# FADS3, Fatty acid desaturase 3, Canis lupus [F1PZG1]

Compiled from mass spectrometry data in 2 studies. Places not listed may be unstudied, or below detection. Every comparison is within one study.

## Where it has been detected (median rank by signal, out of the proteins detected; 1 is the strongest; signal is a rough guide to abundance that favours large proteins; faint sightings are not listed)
* endothelial colony-forming cells | no. 2500 of 7200 (1 study)

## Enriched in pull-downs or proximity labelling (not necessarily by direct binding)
* claudin 1 pull-down vs GFP alone, in anti-GFP pull-downs from MDCK-C7 cells expressing tagged human claudins or GFP: 2.7-fold (n=4)
* claudin 10b pull-down vs GFP alone, in anti-GFP pull-downs from MDCK-C7 cells expressing tagged human claudins or GFP: 4.8-fold (n=4)
* claudin 11 pull-down vs GFP alone, in anti-GFP pull-downs from MDCK-C7 cells expressing tagged human claudins or GFP: 2.4-fold (n=4)
* claudin 14 pull-down vs GFP alone, in anti-GFP pull-downs from MDCK-C7 cells expressing tagged human claudins or GFP: 3.6-fold (n=4); this study has 7 more such comparisons